Macaca fascicularis Gamma-synuclein (SNCG) [Q2PFW6]

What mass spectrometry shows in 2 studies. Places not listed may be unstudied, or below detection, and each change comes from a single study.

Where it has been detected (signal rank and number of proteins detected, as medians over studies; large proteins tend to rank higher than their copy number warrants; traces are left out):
spinal cord [no. 100 of 5200 (1 study)]
cerebral cortex [no. 130 of 5300 (1 study)]

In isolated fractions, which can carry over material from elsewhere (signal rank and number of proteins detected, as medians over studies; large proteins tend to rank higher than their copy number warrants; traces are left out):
cerebral cortex, synaptosomes [no. 380 of 7900 (1 study)]